Title: Faecalibacterium prausnitzii single-strain cultures: wheat straw fiber versus fructose as carbon source (rows 1–196 of 392)

Faecalibacterium prausnitzii is an abundant butyrate-producing gut bacterium that is strictly anaerobic. Pure cultures were grown in YCFA medium supplemented with either 0.5% wheat straw fiber or fructose, and cell pellets were compared to see how the carbon source reshapes its proteome.

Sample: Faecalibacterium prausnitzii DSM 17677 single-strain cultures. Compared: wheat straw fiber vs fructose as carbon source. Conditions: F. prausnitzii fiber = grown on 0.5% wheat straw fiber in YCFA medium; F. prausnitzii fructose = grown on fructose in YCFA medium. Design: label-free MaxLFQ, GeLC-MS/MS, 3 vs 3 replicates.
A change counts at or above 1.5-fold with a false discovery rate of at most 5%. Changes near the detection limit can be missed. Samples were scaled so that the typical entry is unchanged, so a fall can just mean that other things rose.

Of 1140 proteins compared, 233 were higher and 159 lower in “F. prausnitzii fiber” than in “F. prausnitzii fructose”.

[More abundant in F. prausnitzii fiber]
HAMP domain-containing histidine kinase (WP_099357272.1): 37×, 3/3 agree; folate family ECF transporter S component (WP_005935200.1): 21×, 3/3 agree; PDZ domain-containing protein (WP_005928410.1): 20×, 3/3 agree; ABC transporter permease (WP_005932223.1): 18×, 3/3 agree; magnesium transporter (WP_005932315.1): 16×, 3/3 agree; acyl--CoA ligase (WP_005934956.1): 16×, 3/3 agree; ABC transporter ATP-binding protein (WP_005929453.1): 13×, 3/3 agree; DUF262 domain-containing protein (WP_005934770.1): 12×, 3/3 agree.
acyl--CoA ligase (WP_035394787.1): 12×, 3/3 agree; DUF4358 domain-containing protein (WP_005936519.1): 11×, 3/3 agree; twin-arginine translocase TatA/TatE family subunit (WP_005934643.1): 11×, 3/3 agree; hypothetical protein (WP_005932387.1): 10×, 3/3 agree; ABC transporter permease (WP_005930997.1): 9.9×, 3/3 agree; 1-acyl-sn-glycerol-3-phosphate acyltransferase (WP_035393175.1): 8.1×, 3/3 agree; hypothetical protein (WP_005929737.1): 8×, 3/3 agree; putative ABC transporter permease (WP_005934713.1): 7.4×, 3/3 agree.
oleate hydratase (WP_005932606.1): 6.5×, 3/3 agree; hypothetical protein (WP_005930729.1): 6.5×, 3/3 agree; DUF975 family protein (WP_005932373.1): 6.4×, 3/3 agree; glycosyltransferase family 2 protein (WP_005934856.1): 6.3×, 3/3 agree; pectinesterase (WP_005934605.1): 6.2×, 3/3 agree; DUF5046 domain-containing protein (WP_005930427.1): 6×, 3/3 agree; ATP-dependent zinc metalloprotease FtsH (WP_005931562.1): 6×, 3/3 agree; prolipoprotein diacylglyceryl transferase (WP_005933951.1): 5.7×, 3/3 agree.
SPFH/Band 7/PHB domain protein (WP_035394198.1): 5.7×, 3/3 agree; hypothetical protein (WP_005931565.1): 5.6×, 3/3 agree; GTP-binding protein (WP_005934830.1): 5.6×, 3/3 agree; amino acid ABC transporter permease (WP_005935340.1): 5.6×, 3/3 agree; hypothetical protein (WP_005929187.1): 5.6×, 3/3 agree; DNA-3-methyladenine glycosylase I (WP_005934810.1): 5.4×, 3/3 agree; efflux RND transporter permease subunit (WP_005929026.1): 5.3×, 3/3 agree; outer membrane insertion C- signal (WP_005934829.1): 4.8×, 3/3 agree.
hypothetical protein (WP_005935331.1): 4.8×, 3/3 agree; hypothetical protein (WP_097773328.1): 4.7×, 3/3 agree; phosphate ABC transporter substrate-binding protein (WP_035393574.1): 4.5×, 3/3 agree; polyamine aminopropyltransferase (WP_005932970.1): 4.5×, 3/3 agree; hypothetical protein (WP_002569224.1): 4.3×, 3/3 agree; heavy metal-binding domain-containing protein (WP_005929259.1): 4.3×, 3/3 agree; ECF transporter S component (WP_117533782.1): 4.3×, 3/3 agree; N-acetylglucosamine-6-phosphate deacetylase (WP_005928694.1): 4.2×, 3/3 agree.
ABC transporter ATP-binding protein (WP_005929450.1): 4.2×, 3/3 agree; cadmium-translocating P-type ATPase (WP_005928732.1): 4.2×, 3/3 agree; cysteine desulfurase (WP_005934521.1): 4.2×, 3/3 agree; hypothetical protein (WP_005935139.1): 4.1×, 3/3 agree; CDP-diacylglycerol--glycerol-3-phosphate 3-phosphatidyltransferase (WP_005934882.1): 4.1×, 3/3 agree; serine O-acetyltransferase (WP_005929282.1): 4.1×, 3/3 agree; hypothetical protein (WP_005935125.1): 4×, 3/3 agree; hypothetical protein (WP_005935115.1): 4×, 3/3 agree.
MMPL family transporter (WP_005935321.1): 4×, 3/3 agree; hypothetical protein (WP_005934949.1): 3.9×, 3/3 agree; beta-ketoacyl-ACP synthase III (WP_005935301.1): 3.8×, 3/3 agree; glycoside hydrolase family 2 protein (WP_005928825.1): 3.8×, 3/3 agree; putative manganese-dependent inorganic diphosphatase (WP_035393258.1): 3.7×, 3/3 agree; molecular chaperone DnaK (WP_099357279.1): 3.7×, 3/3 agree; DUF4349 domain-containing protein (WP_005929344.1): 3.7×, 3/3 agree; twin-arginine translocation signal domain-containing protein (WP_005929625.1): 3.6×, 3/3 agree.
ABC transporter ATP-binding protein (WP_005935731.1): 3.6×, 3/3 agree; ABC transporter ATP-binding protein (WP_099357178.1): 3.6×, 3/3 agree; ribonuclease P protein component (WP_035393239.1): 3.5×, 2/2 agree; Fe-S cluster assembly scaffold protein NifU (WP_005934520.1): 3.3×, 3/3 agree; amino acid ABC transporter substrate-binding protein (WP_097773338.1): 3.3×, 3/3 agree; acetylornithine/succinylornithine family transaminase (WP_035393208.1): 3.3×, 3/3 agree; QueT transporter family protein (WP_035394114.1): 3.3×, 3/3 agree; F0F1 ATP synthase subunit B (WP_005933084.1): 3.2×, 3/3 agree.
aminotransferase class I/II-fold pyridoxal phosphate-dependent enzyme (WP_005934338.1): 3.2×, 3/3 agree; amino acid ABC transporter ATP-binding protein (WP_005931791.1): 3.1×, 3/3 agree; dTDP-4-dehydrorhamnose reductase (WP_005936494.1): 3.1×, 3/3 agree.

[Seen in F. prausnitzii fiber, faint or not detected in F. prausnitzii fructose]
cobalt chelatase (WP_005935015.1): 3/3 replicates; trigger factor (WP_082210810.1): 3/3 replicates; hypothetical protein (WP_005928830.1): 3/3 replicates; DUF2628 domain-containing protein (WP_082210756.1): 3/3 replicates; hypothetical protein (WP_005935013.1): 3/3 replicates; TPM domain-containing protein (WP_099357293.1): 3/3 replicates; ABC transporter substrate-binding protein (WP_035394134.1): 3/3 replicates; RNA polymerase sigma factor (WP_005922902.1): 3/3 replicates.
ABC transporter ATP-binding protein (WP_005932308.1): 3/3 replicates; Bax inhibitor-1/YccA family protein (WP_005929314.1): 3/3 replicates; D-alanyl-D-alanine carboxypeptidase (WP_099357320.1): 3/3 replicates; response regulator transcription factor (WP_007037412.1): 3/3 replicates; O-acetylhomoserine aminocarboxypropyltransferase/cysteine synthase (WP_005935242.1): 3/3 replicates; hypothetical protein (WP_005934954.1): 3/3 replicates; ATP-binding protein (WP_035394138.1): 3/3 replicates; hypothetical protein (WP_005928448.1): 3/3 replicates.
PcfB family protein (WP_005929980.1): 3/3 replicates; ABC transporter permease subunit (WP_005929321.1): 3/3 replicates; phospho-N-acetylmuramoyl-pentapeptide-transferase (WP_005931988.1): 3/3 replicates; 50S ribosomal protein L34 (WP_005929142.1): 3/3 replicates; M23 family metallopeptidase (WP_005929740.1): 3/3 replicates; gluconolactonase (WP_099357276.1): 3/3 replicates; hypothetical protein (WP_005928458.1): 3/3 replicates; sigma-70 family RNA polymerase sigma factor (WP_035394785.1): 3/3 replicates.
phage antirepressor Ant (WP_002576413.1): 3/3 replicates; ECF-type riboflavin transporter substrate-binding protein (WP_005931943.1): 3/3 replicates; amino acid ABC transporter permease (WP_005931789.1): 3/3 replicates; hypothetical protein (WP_005934515.1): 3/3 replicates; hypothetical protein (WP_005934158.1): 3/3 replicates; twin-arginine translocase subunit TatC (WP_005934641.1): 3/3 replicates; hypothetical protein (WP_099357344.1): 3/3 replicates; virion core protein (lumpy skin disease virus) (WP_097773359.1): 3/3 replicates.
RNA polymerase sigma factor (WP_099357342.1): 3/3 replicates; ABC transporter ATP-binding protein/permease (WP_035393582.1): 3/3 replicates; MerR family transcriptional regulator (WP_005929260.1): 3/3 replicates; toll/interleukin-1 receptor domain-containing protein (WP_005928941.1): 3/3 replicates; J domain-containing protein (WP_005930092.1): 3/3 replicates; ParB/RepB/Spo0J family partition protein (WP_005929988.1): 3/3 replicates; TIGR00159 family protein (WP_005933418.1): 3/3 replicates; hypothetical protein (WP_005931836.1): 3/3 replicates.
replication initiator protein A (WP_002575861.1): 3/3 replicates; hypothetical protein (WP_005933753.1): 3/3 replicates; type IV secretory system conjugative DNA transfer family protein (WP_005929977.1): 3/3 replicates; ABC transporter permease (WP_005931769.1): 3/3 replicates; hypothetical protein (WP_099357230.1): 3/3 replicates; hypothetical protein (WP_005929893.1): 3/3 replicates; glycoside hydrolase family 2 (WP_099357258.1): 3/3 replicates; glycosyltransferase (WP_005934961.1): 3/3 replicates.
plasmid mobilization relaxosome protein MobC (WP_005934759.1): 3/3 replicates; hypothetical protein (WP_005933145.1): 3/3 replicates; FtsX-like permease family protein (WP_005936006.1): 3/3 replicates.

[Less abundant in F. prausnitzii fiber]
elongation factor G (WP_005929333.1): 27×, 3/3 agree; glycoside hydrolase family 32 protein (WP_005934832.1): 18×, 3/3 agree; carbohydrate kinase (WP_005934841.1): 11×, 3/3 agree; alpha-glucosidase (WP_035394473.1): 10×, 3/3 agree; bifunctional metallophosphatase/5'-nucleotidase (WP_005932613.1): 9.4×, 3/3 agree; carbohydrate ABC transporter permease (WP_005934834.1): 9.2×, 3/3 agree; extracellular solute-binding protein (WP_035394668.1): 9.2×, 3/3 agree; sugar ABC transporter permease (WP_005934836.1): 8.6×, 3/3 agree; ABC transporter substrate-binding protein (WP_035393473.1): 7.3×, 3/3 agree; hypothetical protein (WP_005935909.1): 6.6×, 3/3 agree; MFS transporter (WP_005934819.1): 5.9×, 3/3 agree; LacI family transcriptional regulator (WP_005934838.1): 5.6×, 2/2 agree.
N-acetylneuraminate lyase (WP_005934429.1): 5.5×, 3/3 agree; sn-glycerol-3-phosphate ABC transporter ATP-binding protein UgpC (WP_005935358.1): 5.4×, 3/3 agree; hypothetical protein (WP_005922674.1): 5×, 3/3 agree; bifunctional hydroxymethylpyrimidine kinase/phosphomethylpyrimidine kinase (WP_035393589.1): 5×, 2/2 agree; ABC transporter substrate-binding protein (WP_005935350.1): 4.6×, 3/3 agree; lipolytic enzyme, G-D-S-L (WP_005934433.1): 3.9×, 3/3 agree; TIGR02646 family protein (WP_147585131.1): 3.8×, 2/2 agree; DEAD/DEAH box helicase (WP_005936124.1): 3.8×, 3/3 agree; DUF2344 domain-containing protein (WP_005934357.1): 3.7×, 2/2 agree; hypothetical protein (WP_035394994.1): 3.5×, 3/3 agree; hypothetical protein (WP_005929631.1): 3.5×, 2/2 agree; type II toxin-antitoxin system RelE/ParE family toxin (WP_099357335.1): 3.5×, 3/3 agree.
elongation factor P (WP_005932902.1): 3.4×, 3/3 agree; ABC transporter substrate-binding protein (WP_005933521.1): 3.3×, 3/3 agree; amylosucrase (WP_005934842.1): 3.3×, 3/3 agree; xanthine phosphoribosyltransferase (WP_035394911.1): 3.3×, 3/3 agree; 50S ribosomal protein L1 (WP_005931176.1): 3.3×, 3/3 agree; O-acetylhomoserine aminocarboxypropyltransferase/cysteine synthase (WP_005934580.1): 3.2×, 3/3 agree; AbrB/MazE/SpoVT family DNA-binding domain-containing protein (WP_005934583.1): 3.1×, 3/3 agree; glycerophosphodiester phosphodiesterase (WP_005929481.1): 3.1×, 3/3 agree; recombination protein RecR (WP_005931596.1): 3.1×, 3/3 agree; 4-alpha-glucanotransferase (WP_035394323.1): 3×, 3/3 agree; adenylate kinase (WP_005934900.1): 3×, 3/3 agree; YigZ family protein (WP_035393597.1): 3×, 3/3 agree.
helix-turn-helix transcriptional regulator (WP_005933361.1): 2.9×, 3/3 agree; extracellular solute-binding protein (WP_035394469.1): 2.9×, 3/3 agree; collagen-like protein (WP_082210771.1): 2.9×, 3/3 agree; glycoside hydrolase family 3 protein (WP_005928846.1): 2.9×, 3/3 agree; YebC/PmpR family DNA-binding transcriptional regulator (WP_005933929.1): 2.9×, 3/3 agree; HAD family phosphatase (WP_005928716.1): 2.8×, 3/3 agree; DUF4981 domain-containing protein (WP_005930594.1): 2.7×, 3/3 agree; 6-phosphofructokinase (WP_005934476.1): 2.7×, 3/3 agree; MBL fold metallo-hydrolase (WP_005933440.1): 2.7×, 3/3 agree; DNA-binding protein (WP_099357354.1): 2.7×, 3/3 agree; ribonuclease III (WP_005935533.1): 2.6×, 3/3 agree; methylglyoxal synthase (WP_005932368.1): 2.6×, 3/3 agree.
chromosome segregation protein SMC (WP_099357237.1): 2.6×, 3/3 agree; cyclodeaminase/cyclohydrolase family protein (WP_097770577.1): 2.6×, 3/3 agree; guanylate kinase (WP_005932687.1): 2.6×, 3/3 agree; UDP-N-acetylglucosamine 1-carboxyvinyltransferase (WP_035395013.1): 2.6×, 3/3 agree; GNAT family N-acetyltransferase (WP_005936533.1): 2.5×, 3/3 agree; 1,4-alpha-glucan branching protein GlgB (WP_005930305.1): 2.5×, 3/3 agree; hypothetical protein (WP_005922670.1): 2.5×, 3/3 agree; UDP-glucose--hexose-1-phosphate uridylyltransferase (WP_005930497.1): 2.5×, 3/3 agree; DEAD/DEAH box helicase (WP_035394986.1): 2.5×, 3/3 agree; tRNA preQ1(34) S-adenosylmethionine ribosyltransferase-isomerase QueA (WP_099357184.1): 2.5×, 3/3 agree; histidine phosphatase family protein (WP_035393775.1): 2.5×, 3/3 agree; GntR family transcriptional regulator (WP_035394499.1): 2.5×, 3/3 agree.
YgiQ family radical SAM protein (WP_099357290.1): 2.5×, 3/3 agree; ribosome recycling factor (WP_005933879.1): 2.5×, 3/3 agree; trigger factor (WP_005933098.1): 2.4×, 3/3 agree; sugar ABC transporter ATP-binding protein (WP_005931574.1): 2.4×, 3/3 agree; purine-nucleoside phosphorylase (WP_035393670.1): 2.4×, 3/3 agree; (d)CMP kinase (WP_005929308.1): 2.4×, 3/3 agree; Sapep family Mn(2+)-dependent dipeptidase (WP_005929284.1): 2.3×, 3/3 agree.

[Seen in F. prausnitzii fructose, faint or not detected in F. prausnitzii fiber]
nitroreductase family protein (WP_005935658.1): 3/3 replicates; antibiotic biosynthesis monooxygenase (WP_035394851.1): 3/3 replicates; bifunctional oligoribonuclease/PAP phosphatase NrnA (WP_005933132.1): 3/3 replicates; YhcH/YjgK/YiaL family protein (WP_005934430.1): 3/3 replicates; sugar phosphate isomerase/epimerase (WP_005934239.1): 3/3 replicates; tRNA dihydrouridine synthase DusB (WP_097770875.1): 3/3 replicates; glycosyl transferase (WP_005931105.1): 3/3 replicates; amidohydrolase family protein (WP_035393803.1): 3/3 replicates; UDP-N-acetylmuramate dehydrogenase (WP_005934317.1): 3/3 replicates; GNAT family N-acetyltransferase (WP_005932317.1): 3/3 replicates; RluA family pseudouridine synthase (WP_005934364.1): 3/3 replicates.

A sugar-utilization cluster is lower on fiber: a glycoside hydrolase family 32 enzyme, a carbohydrate kinase, carbohydrate ABC transporter permeases, a LacI-family regulator, amylosucrase and an alpha-glucosidase. Proteins higher on fiber are dominated by membrane transporters, acyl-CoA ligases and a pectinesterase. The many-fold drop of one elongation factor G entry is unusual for a translation factor and warrants caution.